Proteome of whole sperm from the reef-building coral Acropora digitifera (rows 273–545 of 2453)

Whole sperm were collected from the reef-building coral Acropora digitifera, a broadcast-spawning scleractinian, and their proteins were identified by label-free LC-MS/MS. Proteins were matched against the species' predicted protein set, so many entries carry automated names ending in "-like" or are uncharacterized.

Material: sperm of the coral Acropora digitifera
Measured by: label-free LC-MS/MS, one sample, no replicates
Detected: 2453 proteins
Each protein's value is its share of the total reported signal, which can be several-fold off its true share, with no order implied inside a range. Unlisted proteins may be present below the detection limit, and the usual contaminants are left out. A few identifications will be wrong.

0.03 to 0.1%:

| gene or accession | protein |
| --- | --- |
| XP_015747762.1 | sperm flagellar protein 2-like |
| XP_015748263.1 | uncharacterized protein LOC107328062 isoform X1 |
| XP_015748600.1 | fibrillin-1-like |
| XP_015750382.1 | pyruvate dehydrogenase E1 component subunit alpha, somatic form, mitochondrial-like |
| XP_015750815.1 | protein disulfide-isomerase 2-like |
| XP_015751183.1 | kinesin-like protein KIF9 |
| XP_015751291.1 | elongation factor Tu-like |
| XP_015751411.1 | uncharacterized protein LOC107331348 |
| XP_015751412.1 | uncharacterized protein LOC107331348 |
| XP_015751662.1 | uncharacterized protein LOC107331568 |
| XP_015752321.1 | glyceraldehyde-3-phosphate dehydrogenase-like |
| XP_015752322.1 | glyceraldehyde-3-phosphate dehydrogenase-like |
| XP_015752323.1 | glyceraldehyde-3-phosphate dehydrogenase-like |
| XP_015753145.1 | uncharacterized protein C9orf117 homolog |
| XP_015754550.1 | cilia- and flagella-associated protein 53-like |
| XP_015754989.1 | GTP-binding nuclear protein Ran |
| XP_015755780.1 | succinate dehydrogenase cytochrome b560 subunit, mitochondrial-like |
| XP_015755974.1 | LOW QUALITY PROTEIN: tetratricopeptide repeat protein 21B-like |
| XP_015756014.1 | superoxide dismutase |
| XP_015756468.1 | adhesion G protein-coupled receptor E2-like |
| XP_015757769.1 | tyrosine-protein kinase SRK2-like |
| XP_015757878.1 | uncharacterized protein LOC107337270 isoform X3 |
| XP_015758734.1 | myosin-IB-like |
| XP_015758735.1 | myosin-IB-like |
| XP_015758794.1 | NADP-specific glutamate dehydrogenase-like |
| XP_015758834.1 | pyruvate carboxylase, mitochondrial-like |
| XP_015758877.1 | dynein beta chain, ciliary-like |
| XP_015758916.1 | hydroxyacyl-coenzyme A dehydrogenase, mitochondrial-like |
| XP_015759031.1 | uncharacterized protein C1orf177 homolog |
| XP_015760595.1 | cilia- and flagella-associated protein 61-like |
| XP_015761023.1 | IQ and AAA domain-containing protein 1-like |
| XP_015761029.1 | protein diaphanous homolog 2-like |
| XP_015761256.1 | NADH dehydrogenase [ubiquinone] 1 beta subcomplex subunit 8, mitochondrial-like |
| XP_015761452.1 | costars family protein ABRACL isoform X1 |
| XP_015761453.1 | costars family protein ABRACL isoform X2 |
| XP_015761454.1 | costars family protein ABRACL isoform X2 |
| XP_015761816.1 | LOW QUALITY PROTEIN: tubulin alpha-8 chain-like |
| XP_015762006.1 | protein HAPLESS 2-like |
| XP_015763015.1 | aspartate aminotransferase, cytoplasmic-like |
| XP_015763019.1 | cilia- and flagella-associated protein 58-like |
| XP_015763066.1 | long-chain-fatty-acid--CoA ligase ACSBG2-like |
| XP_015763982.1 | wiskott-Aldrich syndrome protein homolog |
| XP_015764017.1 | acetyl-CoA acetyltransferase, mitochondrial-like |
| XP_015764199.1 | vesicle-fusing ATPase-like |
| XP_015764253.1 | LOW QUALITY PROTEIN: sperm-associated antigen 17-like |
| XP_015764256.1 | cilia- and flagella-associated protein 47-like |
| XP_015764591.1 | sodium/potassium-transporting ATPase subunit alpha-like, partial |
| XP_015765253.1 | uncharacterized protein LOC107344149 isoform X1 |
| XP_015765255.1 | uncharacterized protein LOC107344149 isoform X3 |
| XP_015765593.1 | carnitine O-acetyltransferase-like isoform X1 |
| XP_015765594.1 | carnitine O-acetyltransferase-like isoform X2 |
| XP_015765595.1 | carnitine O-acetyltransferase-like isoform X3 |
| XP_015765596.1 | carnitine O-acetyltransferase-like isoform X4 |
| XP_015766037.1 | mechanosensory protein 2-like |
| XP_015766465.1 | neuromodulin-like |
| XP_015767720.1 | soma ferritin-like |
| XP_015767858.1 | uncharacterized protein LOC107346567 |
| XP_015768281.1 | cilia- and flagella-associated protein 57-like |
| XP_015769212.1 | transcription elongation factor B polypeptide 2-like |
| XP_015769230.1 | complement component 1 Q subcomponent-binding protein, mitochondrial-like |
| XP_015770174.1 | LOW QUALITY PROTEIN: ubiquitin-like modifier-activating enzyme 1 |
| XP_015770490.1 | succinate dehydrogenase [ubiquinone] flavoprotein subunit, mitochondrial-like, partial |
| XP_015770808.1 | dihydrolipoyllysine-residue succinyltransferase component of 2-oxoglutarate dehydrogenase complex, mitochondrial-like |
| XP_015772208.1 | pyruvate dehydrogenase E1 component subunit alpha, mitochondrial-like |
| XP_015772488.1 | UPF0602 protein C4orf47 homolog |
| XP_015772814.1 | uncharacterized protein LOC107351059 |
| XP_015773563.1 | acyl-coenzyme A oxidase 2, peroxisomal-like |
| XP_015776100.1 | calcium uniporter protein, mitochondrial-like |
| XP_015776429.1 | NADP-specific glutamate dehydrogenase-like |
| XP_015776866.1 | adenylate kinase 7-like |
| XP_015777179.1 | glycine-rich cell wall structural protein 1.8-like |
| XP_015777523.1 | uncharacterized protein LOC107355456 |
| XP_015778096.1 | coiled-coil domain-containing protein 173-like |

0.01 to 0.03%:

| gene or accession | protein name |
| --- | --- |
| AAD20274.1 | cytochrome b, partial (mitochondrion) |
| AGY60862.1 | cytochrome b (mitochondrion) |
| BAA85604.1 | cytochrome b, partial (mitochondrion) |
| XP_015747461.1 | uncharacterized protein LOC107327224 |
| XP_015747702.1 | delta(3,5)-Delta(2,4)-dienoyl-CoA isomerase, mitochondrial-like |
| XP_015747890.1 | synaptosomal-associated protein 25-like |
| XP_015748167.1 | dynein light chain Tctex-type 1 |
| XP_015748321.1 | tetratricopeptide repeat protein 29-like |
| XP_015748896.1 | fructose-bisphosphate aldolase C-like, partial |
| XP_015748903.1 | protein NipSnap homolog 1-like |
| XP_015749970.1 | malate dehydrogenase, mitochondrial-like |
| XP_015750049.1 | uncharacterized protein LOC107329908 |
| XP_015750518.1 | NADH dehydrogenase [ubiquinone] 1 beta subcomplex subunit 7-like |
| XP_015750661.1 | beta-enolase-like, partial |
| XP_015751019.1 | uncharacterized protein LOC107330995 isoform X2 |
| XP_015751181.1 | uncharacterized protein LOC107331142 |
| XP_015751252.1 | L-2-hydroxyglutarate dehydrogenase, mitochondrial-like |
| XP_015751383.1 | uncharacterized protein LOC107331322 |
| XP_015752135.1 | uncharacterized protein LOC107331956 |
| XP_015752230.1 | ras-related protein Ral-A-like |
| XP_015752296.1 | armadillo repeat-containing protein 3-like |
| XP_015752679.1 | tripeptidyl-peptidase 2-like |
| XP_015752788.1 | dynein heavy chain 7, axonemal-like |
| XP_015752896.1 | mitochondrial Rho GTPase 1-A-like isoform X1 |
| XP_015752897.1 | mitochondrial Rho GTPase 1-A-like isoform X2 |
| XP_015753547.1 | coiled-coil domain-containing protein 108-like |
| XP_015753703.1 | LOW QUALITY PROTEIN: cilia- and flagella-associated protein 54-like |
| XP_015753759.1 | uncharacterized protein LOC107333456 |
| XP_015753976.1 | heat shock cognate 71 kDa protein-like |
| XP_015754053.1 | acetyl-CoA carboxylase 1-like |
| XP_015754170.1 | fibulin-1-like |
| XP_015754179.1 | uncharacterized protein C1orf158 homolog, partial |
| XP_015754259.1 | dynein light chain Tctex-type 1 |
| XP_015754642.1 | uncharacterized protein LOC107334228 |
| XP_015754786.1 | glutamate receptor 2-like |
| XP_015754925.1 | uncharacterized protein LOC107334504 |
| XP_015754976.1 | phosphoenolpyruvate phosphomutase-like isoform X1 |
| XP_015754977.1 | phosphoenolpyruvate phosphomutase-like isoform X2 |
| XP_015754978.1 | phosphoenolpyruvate phosphomutase-like isoform X2 |
| XP_015755115.1 | tyrosine-protein phosphatase non-receptor type 9-like |
| XP_015755294.1 | dynein regulatory complex subunit 7-like |
| XP_015755697.1 | sperm-associated antigen 8-like |
| XP_015755944.1 | LOW QUALITY PROTEIN: protein MAATS1-like |
| XP_015756467.1 | latent-transforming growth factor beta-binding protein 1-like |
| XP_015756529.1 | putative malate dehydrogenase 1B |
| XP_015756555.1 | serine hydroxymethyltransferase, mitochondrial-like |
| XP_015756915.1 | sperm-associated antigen 16 protein-like, partial |
| XP_015757119.1 | uncharacterized protein C7orf57-like |
| XP_015757120.1 | uncharacterized protein C7orf57-like |
| XP_015757199.1 | meiosis-specific nuclear structural protein 1-like |
| XP_015757234.1 | apoptosis regulator R1-like |
| XP_015757771.1 | cytochrome c oxidase subunit 5B, mitochondrial-like |
| XP_015758024.1 | coiled-coil domain-containing protein 146-like |
| XP_015758101.1 | IQ domain-containing protein D-like |
| XP_015758289.1 | sodium/hydrogen exchanger 10-like, partial |
| XP_015758340.1 | LOW QUALITY PROTEIN: malate dehydrogenase, cytoplasmic-like, partial |
| XP_015758343.1 | fumarate hydratase, mitochondrial-like |
| XP_015758344.1 | adenylate cyclase type 10-like |
| XP_015758352.1 | uncharacterized protein LOC107337657 |
| XP_015758423.1 | LOW QUALITY PROTEIN: proteasome subunit beta type-6-like |
| XP_015758643.1 | mitochondrial thiamine pyrophosphate carrier-like isoform X1 |
| XP_015758899.1 | dynein beta chain, flagellar outer arm-like |
| XP_015759089.1 | glycogen synthase kinase-3 beta-like |
| XP_015759132.1 | uncharacterized protein LOC107338416 |
| XP_015759266.1 | 26S protease regulatory subunit 10B |
| XP_015759294.1 | casein kinase I isoform gamma-3-like isoform X1 |
| XP_015759299.1 | uncharacterized protein LOC107338574 |
| XP_015759404.1 | sodium/potassium/calcium exchanger 4-like isoform X1 |
| XP_015759409.1 | sodium/potassium/calcium exchanger 4-like isoform X1 |
| XP_015759417.1 | sodium/potassium/calcium exchanger 4-like isoform X1 |
| XP_015759424.1 | sodium/potassium/calcium exchanger 4-like isoform X2 |
| XP_015759431.1 | sodium/potassium/calcium exchanger 4-like isoform X3 |
| XP_015759436.1 | sodium/potassium/calcium exchanger 4-like isoform X4 |
| XP_015759495.1 | dehydrogenase/reductase SDR family member 9-like isoform X3 |
| XP_015759551.1 | testis-specific serine/threonine-protein kinase 1-like |
| XP_015759778.1 | proteasome subunit alpha type-6-like |
| XP_015759949.1 | peptidyl-prolyl cis-trans isomerase-like 6 |
| XP_015760004.1 | radial spoke head protein 3 homolog |
| XP_015760344.1 | uncharacterized protein LOC107339545 |
| XP_015760586.1 | uncharacterized protein LOC107339785 isoform X2 |
| XP_015760661.1 | sperm-tail PG-rich repeat-containing protein 2-like, partial |
| XP_015760667.1 | mitochondrial carrier homolog 2-like |
| XP_015760939.1 | LOW QUALITY PROTEIN: cytosolic 10-formyltetrahydrofolate dehydrogenase-like |
| XP_015760999.1 | protein brambleberry-like isoform X1 |
| XP_015761000.1 | protein brambleberry-like isoform X2 |
| XP_015761022.1 | uncharacterized protein C1orf194 homolog |
| XP_015761943.1 | intraflagellar transport protein 80 homolog isoform X1 |
| XP_015761944.1 | intraflagellar transport protein 80 homolog isoform X2 |
| XP_015762409.1 | uncharacterized protein LOC107341498 |
| XP_015762676.1 | testicular haploid expressed gene protein-like |
| XP_015763168.1 | electron transfer flavoprotein subunit alpha, mitochondrial-like |
| XP_015763566.1 | uncharacterized protein LOC107342580 isoform X2 |
| XP_015763568.1 | uncharacterized protein LOC107342582 |
| XP_015763725.1 | LOW QUALITY PROTEIN: clathrin heavy chain 1-like |
| XP_015763952.1 | RNA polymerase II transcriptional coactivator KIWI-like |
| XP_015764088.1 | long-chain-fatty-acid--CoA ligase ACSBG2-like isoform X1 |
| XP_015764094.1 | long-chain-fatty-acid--CoA ligase ACSBG2-like isoform X2 |
| XP_015764102.1 | long-chain-fatty-acid--CoA ligase ACSBG2-like isoform X3 |
| XP_015764145.1 | fibronectin type 3 and ankyrin repeat domains protein 1-like isoform X1 |
| XP_015764146.1 | fibronectin type 3 and ankyrin repeat domains protein 1-like isoform X2 |
| XP_015764530.1 | nuclear pore complex protein Nup205-like |
| XP_015764671.1 | calmodulin |
| XP_015764920.1 | NAD(P) transhydrogenase, mitochondrial-like |
| XP_015765026.1 | spindle pole body component 110-like, partial |
| XP_015765126.1 | 26S protease regulatory subunit 7 isoform X1 |
| XP_015765127.1 | 26S protease regulatory subunit 7 isoform X2 |
| XP_015765810.1 | reticulocalbin-2-like |
| XP_015766015.1 | uncharacterized protein LOC107344838 |
| XP_015766072.1 | alpha-actinin, sarcomeric-like |
| XP_015766168.1 | WD repeat-containing protein on Y chromosome-like |
| XP_015766279.1 | nuclear pore membrane glycoprotein 210-like, partial |
| XP_015766296.1 | sorting and assembly machinery component 50 homolog B-like |
| XP_015766531.1 | lon protease homolog, mitochondrial-like |
| XP_015766592.1 | isochorismatase domain-containing protein 2-like |
| XP_015766662.1 | fibrous sheath-interacting protein 2-like |
| XP_015766875.1 | uncharacterized protein LOC107345651 |
| XP_015767358.1 | dihydrolipoyl dehydrogenase, mitochondrial-like |
| XP_015767644.1 | presequence protease, mitochondrial-like |
| XP_015767962.1 | uncharacterized protein LOC107346672 |
| XP_015768017.1 | ubiquitin-conjugating enzyme E2 N-like |
| XP_015768194.1 | syntenin-1-like isoform X1 |
| XP_015768293.1 | uncharacterized protein LOC107346941 |
| XP_015768364.1 | uncharacterized protein LOC107346978 isoform X1 |
| XP_015768420.1 | intraflagellar transport protein 56-like |
| XP_015768431.1 | dynein regulatory complex subunit 3-like |
| XP_015768549.1 | uncharacterized protein LOC107347183 |
| XP_015768566.1 | uncharacterized protein LOC107347198 isoform X1 |
| XP_015768567.1 | uncharacterized protein LOC107347198 isoform X2 |
| XP_015768631.1 | endoplasmic reticulum aminopeptidase 1-like isoform X1 |
| XP_015768632.1 | endoplasmic reticulum aminopeptidase 1-like isoform X2 |
| XP_015768639.1 | pyruvate kinase PKM-like |
| XP_015768986.1 | sperm-associated antigen 4 protein-like isoform X1 |
| XP_015769060.1 | WD repeat-containing protein 78-like |
| XP_015769261.1 | ras-related protein Rab-35-like |
| XP_015769275.1 | tctex1 domain-containing protein 1-like |
| XP_015769367.1 | ATP-binding cassette sub-family A member 3-like |
| XP_015769583.1 | EF-hand domain-containing family member B-like |
| XP_015769680.1 | cysteine desulfurase, mitochondrial-like |
| XP_015769998.1 | branched-chain-amino-acid aminotransferase-like |
| XP_015770182.1 | IQ and ubiquitin-like domain-containing protein |
| XP_015770316.1 | exportin-1-like |
| XP_015770656.1 | BTB/POZ domain-containing protein 16-like |
| XP_015770912.1 | NADH dehydrogenase [ubiquinone] 1 alpha subcomplex subunit 6-like |
| XP_015770961.1 | ES1 protein homolog, mitochondrial-like |
| XP_015770999.1 | uncharacterized protein LOC107349369 isoform X1 |
| XP_015771549.1 | UPF0704 protein C6orf165 homolog |
| XP_015771837.1 | uncharacterized protein LOC107350118 |
| XP_015772188.1 | dynein heavy chain 5, axonemal-like |
| XP_015772226.1 | cilia- and flagella-associated protein 69-like |
| XP_015773003.1 | triosephosphate isomerase-like |
| XP_015773104.1 | NADH dehydrogenase [ubiquinone] 1 alpha subcomplex subunit 8-like |
| XP_015773662.1 | proteasome subunit alpha type-2 |
| XP_015773737.1 | testis-specific serine/threonine-protein kinase 3-like |
| XP_015774047.1 | LYR motif-containing protein 4-like isoform X2 |
| XP_015774260.1 | cilia- and flagella-associated protein 70-like |
| XP_015774523.1 | ubiquitin-conjugating enzyme E2 L3-like |
| XP_015774639.1 | NCK-interacting protein with SH3 domain-like |
| XP_015774697.1 | annexin A7-like isoform X1 |
| XP_015774698.1 | annexin A7-like isoform X2 |
| XP_015774746.1 | centrosomal protein of 135 kDa-like |
| XP_015774808.1 | AFG3-like protein 2 |
| XP_015774822.1 | growth arrest-specific protein 8-like |
| XP_015775174.1 | LOW QUALITY PROTEIN: stomatin-like protein 2, mitochondrial, partial |
| XP_015775231.1 | serine/threonine-protein phosphatase 2B catalytic subunit alpha isoform-like |
| XP_015775253.1 | T-complex-associated testis-expressed protein 1-like |
| XP_015775281.1 | stress-70 protein, mitochondrial-like |
| XP_015775282.1 | stress-70 protein, mitochondrial-like |
| XP_015775374.1 | superoxide dismutase |
| XP_015775458.1 | phosphoglycerate kinase 1-like |
| XP_015775554.1 | ATP-binding cassette sub-family B member 8, mitochondrial-like |
| XP_015775871.1 | uncharacterized protein LOC107353986 |
| XP_015775892.1 | NADH dehydrogenase [ubiquinone] 1 beta subcomplex subunit 7-like |
| XP_015775938.1 | enoyl-CoA hydratase, mitochondrial-like isoform X1 |
| XP_015776031.1 | ubiquitin carboxyl-terminal hydrolase 7-like isoform X1 |
| XP_015776130.1 | uncharacterized protein LOC107354198 |
| XP_015776137.1 | endothelin-converting enzyme 1-like |
| XP_015776437.1 | EF-hand calcium-binding domain-containing protein 10-like |
| XP_015776648.1 | uncharacterized protein LOC107354682 |
| XP_015776929.1 | cytosol aminopeptidase-like |
| XP_015777334.1 | UPF0691 protein C9orf116 homolog, partial |
| XP_015777678.1 | centrosomal protein of 83 kDa-like isoform X2 |
| XP_015777708.1 | F-box only protein 36-like |
| XP_015778293.1 | iron-sulfur cluster assembly 1 homolog, mitochondrial-like |
| XP_015778465.1 | proline-serine-threonine phosphatase-interacting protein 1-like, partial |
| XP_015778691.1 | cilia- and flagella-associated protein 46-like |
| XP_015778849.1 | tyrosine-protein phosphatase non-receptor type 1-like |
| XP_015779044.1 | ADP-ribosylation factor 1 isoform X1 |
| XP_015779190.1 | NADH dehydrogenase [ubiquinone] iron-sulfur protein 6, mitochondrial-like isoform X2 |
| XP_015779249.1 | methylmalonyl-CoA mutase, mitochondrial-like |
| XP_015779250.1 | potassium/sodium hyperpolarization-activated cyclic nucleotide-gated channel 2-like |
| XP_015779444.1 | protein NipSnap homolog 1-like |
| XP_015779469.1 | cilia- and flagella-associated protein 45-like |
| XP_015779617.1 | cytochrome b5 domain-containing protein 1-like |
| XP_015779881.1 | adenylate kinase 2, mitochondrial-like |
| XP_015779940.1 | MYCBP-associated protein-like |
| XP_015780080.1 | succinyl-CoA ligase subunit alpha, mitochondrial-like |
| XP_015780299.1 | adenosylhomocysteinase A-like, partial |
| XP_015780443.1 | coiled-coil domain-containing protein 113-like |
| XP_015780946.1 | translin-associated factor X-interacting protein 1-like |
| YP_008815467.1 | cytochrome b (mitochondrion) |